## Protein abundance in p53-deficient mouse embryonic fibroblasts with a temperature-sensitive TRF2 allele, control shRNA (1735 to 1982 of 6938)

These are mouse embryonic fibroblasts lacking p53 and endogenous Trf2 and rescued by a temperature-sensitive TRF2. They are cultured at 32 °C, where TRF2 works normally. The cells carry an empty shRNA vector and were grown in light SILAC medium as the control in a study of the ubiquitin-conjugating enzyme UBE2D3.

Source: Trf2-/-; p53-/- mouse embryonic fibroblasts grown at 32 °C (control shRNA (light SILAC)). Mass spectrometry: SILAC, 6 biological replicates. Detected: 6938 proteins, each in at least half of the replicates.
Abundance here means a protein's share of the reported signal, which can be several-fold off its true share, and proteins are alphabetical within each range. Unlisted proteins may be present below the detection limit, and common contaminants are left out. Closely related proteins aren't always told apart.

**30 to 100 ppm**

| Gene | Protein id | Name |
| --- | --- | --- |
| Aak1 | Q3UHJ0 | AP2-associated protein kinase 1 |
| Abi1 | Q8CBW3 | Abl interactor 1 |
| Acot2 | Q9QYR9 | Acyl-coenzyme A thioesterase 2, mitochondrial |
| Ada | P03958 | Adenosine deaminase |
| Afg3l2 | Q8JZQ2 | Mitochondrial inner membrane m-AAA protease component AFG3L2 |
| Aldh16a1 | Q571I9 | Aldehyde dehydrogenase family 16 member A1 |
| Aldh3a2 | P47740 | Aldehyde dehydrogenase family 3 member A2 |
| Aldh7a1 | Q9DBF1 | Alpha-aminoadipic semialdehyde dehydrogenase |
| Ankle2 | Q6P1H6 | Ankyrin repeat and LEM domain-containing protein 2 |
| Arfgap1 | Q9EPJ9 | ADP-ribosylation factor GTPase-activating protein 1 |
| Arfip1 | G5E8V9 | Arfaptin-1 |
| Arl1 | P61211 | ADP-ribosylation factor-like protein 1 |
| Arl2 | Q9D0J4 | ADP-ribosylation factor-like protein 2 |
| Armc10 | Q9D0L7 | Armadillo repeat-containing protein 10 |
| Arpin | Q9D0A3 | Arpin |
| Atp1b1 | P14094 | Sodium/potassium-transporting ATPase subunit beta-1 |
| Atp5if1 | O35143 | ATPase inhibitor, mitochondrial |
| Atp6v1h | Q8BVE3 | V-type proton ATPase subunit H |
| Bax | Q07813 | Apoptosis regulator BAX |
| Bcas2 | Q9D287 | Pre-mRNA-splicing factor SPF27 |
| Blmh | Q8R016 | Bleomycin hydrolase |
| Brd4 | Q9ESU6 | Bromodomain-containing protein 4 |
| Btaf1 | E9QAE3 | B-TFIID TATA-box binding protein associated factor 1 |
| Carm1 | Q9WVG6 | Histone-arginine methyltransferase CARM1 |
| Cd2ap | Q9JLQ0 | CD2-associated protein |
| Cdk11b | P24788 | Cyclin-dependent kinase 11B |
| Cenpv | Q9CXS4 | Centromere protein V |
| Ckb | Q04447 | Creatine kinase B-type |
| Clns1a | Q61189 | Methylosome subunit pICln |
| Clptm1 | Q8VBZ3 | Putative lipid scramblase CLPTM1 |
| Cnot9 | Q9JKY0 | CCR4-NOT transcription complex subunit 9 |
| Comt | O88587 | Catechol O-methyltransferase |
| Cpsf7 | Q8BTV2 | Cleavage and polyadenylation specificity factor subunit 7 |
| Crot | Q9DC50 | Peroxisomal carnitine O-octanoyltransferase |
| Cstf3 | Q99LI7 | Cleavage stimulation factor subunit 3 |
| Ctnnbl1 | Q9CWL8 | Beta-catenin-like protein 1 |
| Cul4a | Q3TCH7 | Cullin-4A |
| Dab2 | P98078 | Disabled homolog 2 |
| Dap3 | Q9ER88 | Small ribosomal subunit protein mS29 |
| Dcaf13 | Q6PAC3 | DDB1- and CUL4-associated factor 13 |
| Dctn4 | Q8CBY8 | Dynactin subunit 4 |
| Ddx20 | Q9JJY4 | Probable ATP-dependent RNA helicase DDX20 |
| Ddx52 | Q8K301 | Probable ATP-dependent RNA helicase DDX52 |
| Ddx54 | Q8K4L0 | ATP-dependent RNA helicase DDX54 |
| Ddx56 | Q9D0R4 | Probable ATP-dependent RNA helicase DDX56 |
| Dennd4c | A6H8H2 | DENN domain-containing protein 4C |
| Dhrs1 | Q99L04 | Dehydrogenase/reductase SDR family member 1 |
| Dhx29 | Q6PGC1 | ATP-dependent RNA helicase DHX29 |
| Dlg1 | Q811D0 | Disks large homolog 1 |
| Dlgap5 | Q8K4R9 | Disks large-associated protein 5 |
| Dlk1 | Q09163 | Protein delta homolog 1 |
| Dnttip2 | Q8R2M2 | Deoxynucleotidyltransferase terminal-interacting protein 2 |
| Dock11 | A2AF47 | Dedicator of cytokinesis protein 11 |
| Dpy30 | Q99LT0 | Protein dpy-30 homolog |
| Eci2 | Q9WUR2 | Enoyl-CoA delta isomerase 2 |
| Edf1 | Q9JMG1 | Endothelial differentiation-related factor 1 |
| Eef1e1 | Q9D1M4 | Eukaryotic translation elongation factor 1 epsilon-1 |
| Eif2b5 | Q8CHW4 | Translation initiation factor eIF2B subunit epsilon |
| Elp2 | Q91WG4 | Elongator complex protein 2 |
| Emg1 | O35130 | Ribosomal RNA small subunit methyltransferase NEP1 |
| Enah | Q03173 | Protein enabled homolog |
| Eny2 | Q9JIX0 | Transcription and mRNA export factor ENY2 |
| Esyt2 | Q3TZZ7 | Extended synaptotagmin-2 |
| Exoc4 | O35382 | Exocyst complex component 4 |
| Exosc3 | Q7TQK4 | Exosome complex component RRP40 |
| Fah | P35505 | Fumarylacetoacetase |
| Fam91a1 | Q3UVG3 | Protein FAM91A1 |
| Fam98a | Q3TJZ6 | Protein FAM98A |
| Fip1l1 | Q9D824 | Pre-mRNA 3'-end-processing factor FIP1 |
| Fis1 | Q9CQ92 | Mitochondrial fission 1 protein |
| Frg1 | P97376 | Protein FRG1 |
| Fryl | F8VQ05 | FRY like transcription coactivator |
| Fstl1 | Q62356 | Follistatin-related protein 1 |
| Fto | Q8BGW1 | Alpha-ketoglutarate-dependent dioxygenase FTO |
| Fyco1 | Q8VDC1 | FYVE and coiled-coil domain-containing protein 1 |
| Galnt2 | Q6PB93 | Polypeptide N-acetylgalactosaminyltransferase 2 |
| Gamt | O35969 | Guanidinoacetate N-methyltransferase |
| Gatad2a | Q8CHY6 | Transcriptional repressor p66 alpha |
| Gatad2b | Q8VHR5 | Transcriptional repressor p66-beta |
| Gcat | O88986 | 2-amino-3-ketobutyrate coenzyme A ligase, mitochondrial |
| Gigyf2 | Q6Y7W8 | GRB10-interacting GYF protein 2 |
| Gm2a | Q60648 | Ganglioside GM2 activator |
| Gmds | Q8K0C9 | GDP-mannose 4,6 dehydratase |
| Gmppb | Q8BTZ7 | Mannose-1-phosphate guanylyltransferase catalytic subunit beta |
| Grb10 | Q60760 | Growth factor receptor-bound protein 10 |
| Grcc10 | O35127 | Protein C10 |
| Gsk3b | Q9WV60 | Glycogen synthase kinase-3 beta |
| Hdac1 | O09106 | Histone deacetylase 1 |
| Hdgfl2 | Q3UMU9 | Hepatoma-derived growth factor-related protein 2 |
| Hip1 | Q8VD75 | Huntingtin-interacting protein 1 |
| Htatsf1 | Q8BGC0 | 17S U2 SnRNP complex component HTATSF1 |
| Ifitm3 | Q9CQW9 | Interferon-induced transmembrane protein 3 |
| Igbp1 | Q61249 | Immunoglobulin-binding protein 1 |
| Ik | Q9Z1M8 | Protein Red |
| Ilvbl | Q8BU33 | 2-hydroxyacyl-CoA lyase 2 |
| Impact | O55091 | Protein IMPACT |
| Ints14 | Q8R3P6 | Integrator complex subunit 14 |
| Ist1 | Q9CX00 | IST1 homolog |
| Itga5 | P11688 | Integrin alpha-5 |
| Kif20a | P97329 | Kinesin-like protein KIF20A |
| Krit1 | Q6S5J6 | Krev interaction trapped protein 1 |
| Lemd3 | Q9WU40 | Inner nuclear membrane protein Man1 |
| Lims1 | Q99JW4 | LIM and senescent cell antigen-like-containing domain protein 1 |
| Lnpk | Q7TQ95 | Endoplasmic reticulum junction formation protein lunapark |
| Lsm5 | P62322 | U6 snRNA-associated Sm-like protein LSm5 |
| Mak16 | Q8BGS0 | Protein MAK16 homolog |
| Man2b1 | O09159 | Lysosomal alpha-mannosidase |
| Map1a | Q9QYR6 | Microtubule-associated protein 1A |
| Map7d1 | A2AJI0 | MAP7 domain-containing protein 1 |
| Mmut | P16332 | Methylmalonyl-CoA mutase, mitochondrial |
| Mpst | Q99J99 | 3-mercaptopyruvate sulfurtransferase |
| Mrps27 | Q8BK72 | Small ribosomal subunit protein mS27 |
| Msrb3 | Q8BU85 | Methionine-R-sulfoxide reductase B3, mitochondrial |
| Myadm | O35682 | Myeloid-associated differentiation marker |
| Mydgf | Q9CPT4 | Myeloid-derived growth factor |
| Myh11 | O08638 | Myosin-11 |
| Nab2 | Q61127 | NGFI-A-binding protein 2 |
| Ncapg2 | Q6DFV1 | Condensin-2 complex subunit G2 |
| Ndc1 | Q8VCB1 | Nucleoporin NDC1 |
| Ndufa8 | Q9DCJ5 | NADH dehydrogenase [ubiquinone] 1 alpha subcomplex subunit 8 |
| Ndufv1 | Q91YT0 | NADH dehydrogenase [ubiquinone] flavoprotein 1, mitochondrial |
| Nek7 | Q9ES74 | Serine/threonine-protein kinase Nek7 |
| Nol11 | Q8BJW5 | Nucleolar protein 11 |
| Npm3 | Q9CPP0 | Nucleoplasmin-3 |
| Nrbp1 | Q99J45 | Nuclear receptor-binding protein |
| Nt5c3b | Q3UFY7 | 7-methylguanosine phosphate-specific 5'-nucleotidase |
| Nup35 | Q8R4R6 | Nucleoporin NUP35 |
| Nup37 | Q9CWU9 | Nucleoporin Nup37 |
| Obsl1 | D3YYU8 | Obscurin-like protein 1 |
| Opa1 | P58281 | Dynamin-like GTPase OPA1, mitochondrial |
| Osbpl3 | D3Z194 | Oxysterol-binding protein |
| Ostc | Q78XF5 | Oligosaccharyltransferase complex subunit OSTC |
| Pals2 | Q9JLB0 | Protein PALS2 |
| Pcyox1 | Q9CQF9 | Prenylcysteine oxidase 1 |
| Pea15 | Q62048 | Astrocytic phosphoprotein PEA-15 |
| Pef1 | Q8BFY6 | Peflin |
| Pelp1 | Q9DBD5 | Proline-, glutamic acid- and leucine-rich protein 1 |
| Pfdn4 | E9Q6U4 | Prefoldin subunit 4 |
| Pfn2 | Q9JJV2 | Profilin-2 |
| Pgam5 | Q8BX10 | Serine/threonine-protein phosphatase PGAM5, mitochondrial |
| Phpt1 | Q9DAK9 | 14 kDa phosphohistidine phosphatase |
| Pin4 | Q9CWW6 | Peptidyl-prolyl cis-trans isomerase NIMA-interacting 4 |
| Pkn2 | Q8BWW9 | Serine/threonine-protein kinase N2 |
| Plbd2 | Q3TCN2 | Putative phospholipase B-like 2 |
| Plgrkt | Q9D3P8 | Plasminogen receptor (KT) |
| Pmm2 | Q9Z2M7 | Phosphomannomutase 2 |
| Pno1 | Q9CPS7 | RNA-binding protein PNO1 |
| Poldip2 | Q91VA6 | Polymerase delta-interacting protein 2 |
| Ppan | Q91YU8 | Suppressor of SWI4 1 homolog |
| Ppig | A2AR02 | Peptidyl-prolyl cis-trans isomerase G |
| Ppp1cc | P63087 | Serine/threonine-protein phosphatase PP1-gamma catalytic subunit |
| Ppp1r18 | Q8BQ30 | Phostensin |
| Ppp4c | P97470 | Serine/threonine-protein phosphatase 4 catalytic subunit |
| Prkar2b | P31324 | cAMP-dependent protein kinase type II-beta regulatory subunit |
| Prkca | P20444 | Protein kinase C alpha type |
| Prps2 | Q9CS42 | Ribose-phosphate pyrophosphokinase 2 |
| Psme4 | Q5SSW2 | Proteasome activator complex subunit 4 |
| Pura | P42669 | Transcriptional activator protein Pur-alpha |
| Pwp1 | Q99LL5 | Periodic tryptophan protein 1 homolog |
| Rab21 | P35282 | Ras-related protein Rab-21 |
| Rab34 | Q64008 | Ras-related protein Rab-34 |
| Rab35 | Q6PHN9 | Ras-related protein Rab-35 |
| Rab5a | Q9CQD1 | Ras-related protein Rab-5A |
| Rad21 | Q61550 | Double-strand-break repair protein rad21 homolog |
| Rala | P63321 | Ras-related protein Ral-A |
| Rbm12 | Q8R4X3 | RNA-binding protein 12 |
| Rbm15 | Q0VBL3 | RNA-binding protein 15 |
| Rbm34 | Q8C5L7 | RNA-binding protein 34 |
| Rbx1 | P62878 | E3 ubiquitin-protein ligase RBX1 |
| Rela | Q04207 | Transcription factor p65 |
| Rfc1 | P35601 | Replication factor C subunit 1 |
| Rheb | Q921J2 | GTP-binding protein Rheb |
| Rif1 | Q6PR54 | Telomere-associated protein RIF1 |
| Rnpep | Q8VCT3 | Aminopeptidase B |
| Rnps1 | Q99M28 | RNA-binding protein with serine-rich domain 1 |
| Rpa2 | Q62193 | Replication protein A 32 kDa subunit |
| Rprd1b | Q9CSU0 | Regulation of nuclear pre-mRNA domain-containing protein 1B |
| Rrp1 | P56183 | Ribosomal RNA processing protein 1 homolog A |
| RtcA | Q9D7H3 | RNA 3'-terminal phosphate cyclase |
| Sacm1l | Q9EP69 | Phosphatidylinositol-3-phosphatase SAC1 |
| Sacs | Q9JLC8 | Sacsin |
| Scarb2 | O35114 | Lysosome membrane protein 2 |
| Scyl1 | Q9EQC5 | N-terminal kinase-like protein |
| Sec16a | E9QAT4 | Protein transport protein Sec16A |
| Sec24b | Q80ZX0 | SEC24 homolog B, COPII coat complex component |
| Seh1l | Q8R2U0 | Nucleoporin SEH1 |
| Sf3b6 | P59708 | Splicing factor 3B subunit 6 |
| Skic3 | F8VPK0 | Superkiller complex protein 3 |
| Slc25a10 | Q9QZD8 | Mitochondrial dicarboxylate carrier |
| Slirp | Q9D8T7 | SRA stem-loop-interacting RNA-binding protein, mitochondrial |
| Smad2 | Q62432 | Mothers against decapentaplegic homolog 2 |
| Smap | Q9R0P4 | Small acidic protein |
| Snap23 | O09044 | Synaptosomal-associated protein 23 |
| Snx12 | O70493 | Sorting nexin-12 |
| Snx7 | F8WI30 | Sorting nexin 7 |
| Spcs1 | A0A2I3BRW0 | Signal peptidase complex subunit 1 |
| Specc1 | Q5SXY1 | Cytospin-B |
| Ssr3 | Q9DCF9 | Translocon-associated protein subunit gamma |
| Stag2 | O35638 | Cohesin subunit SA-2 |
| Stam2 | O88811 | Signal transducing adapter molecule 2 |
| Stau1 | Q9Z108 | Double-stranded RNA-binding protein Staufen homolog 1 |
| Strn | O55106 | Striatin |
| Sumf2 | Q8BPG6 | Inactive C-alpha-formylglycine-generating enzyme 2 |
| Svil | Q8K4L3 | Supervillin |
| Syne1 | Q6ZWR6 | Nesprin-1 |
| Tanc2 | A2A690 | Protein TANC2 |
| Tax1bp3 | Q9DBG9 | Tax1-binding protein 3 |
| Tbl1x | Q9QXE7 | F-box-like/WD repeat-containing protein TBL1X |
| Tfam | P40630 | Transcription factor A, mitochondrial |
| Timm8b | P62077 | Mitochondrial import inner membrane translocase subunit Tim8 B |
| Tjp2 | Q9Z0U1 | Tight junction protein 2 |
| Tkfc | Q8VC30 | Triokinase/FMN cyclase |
| Tln2 | Q71LX4 | Talin-2 |
| Tm9sf2 | P58021 | Transmembrane 9 superfamily member 2 |
| Tmem214 | Q8BM55 | Transmembrane protein 214 |
| Tmtc3 | Q8BRH0 | Protein O-mannosyl-transferase TMTC3 |
| Tnpo2 | Q99LG2 | Transportin-2 |
| Tom1 | O88746 | Target of Myb1 membrane trafficking protein |
| Tp53bp1 | P70399 | TP53-binding protein 1 |
| Trappc3 | O55013 | Trafficking protein particle complex subunit 3 |
| Tsc22d1 | P62500 | TSC22 domain family protein 1 |
| Tsg101 | Q61187 | Tumor susceptibility gene 101 protein |
| Tsnax | Q9QZE7 | Translin-associated protein X |
| Tuba1c | P68373 | Tubulin alpha-1C chain |
| Txlna | Q6PAM1 | Alpha-taxilin |
| Uba5 | Q8VE47 | Ubiquitin-like modifier-activating enzyme 5 |
| Ube2c | Q9D1C1 | Ubiquitin-conjugating enzyme E2 C |
| Ube3c | Q80U95 | Ubiquitin-protein ligase E3C |
| Ubl4a | P21126 | Ubiquitin-like protein 4A |
| Uhrf1 | Q8VDF2 | E3 ubiquitin-protein ligase UHRF1 |
| Usp4 | P35123 | Ubiquitin carboxyl-terminal hydrolase 4 |
| Utp18 | Q5SSI6 | U3 small nucleolar RNA-associated protein 18 homolog |
| Vac14 | Q80WQ2 | Protein VAC14 homolog |
| Vamp3 | P63024 | Vesicle-associated membrane protein 3 |
| Vasp | P70460 | Vasodilator-stimulated phosphoprotein |
| Vps26b | Q8C0E2 | Vacuolar protein sorting-associated protein 26B |
| Wasf2 | Q8BH43 | Actin-binding protein WASF2 |
| Wbp11 | Q923D5 | WW domain-binding protein 11 |
| Wdr46 | Q9Z0H1 | WD repeat-containing protein 46 |
| Wdr77 | Q99J09 | Methylosome protein WDR77 |
| Yap1 | P46938 | Transcriptional coactivator YAP1 |
| Yes1 | Q04736 | Tyrosine-protein kinase Yes |
| Yme1l1 | O88967 | ATP-dependent zinc metalloprotease YME1L1 |
| Ythdf3 | Q8BYK6 | YTH domain-containing family protein 3 |
| Zc3h11a | Q6NZF1 | Zinc finger CCCH domain-containing protein 11A |
| Zcchc8 | Q9CYA6 | Zinc finger CCHC domain-containing protein 8 |
| Znf622 | Q91VY9 | Cytoplasmic 60S subunit biogenesis factor ZNF622 |
| Zpr1 | Q62384 | Zinc finger protein ZPR1 |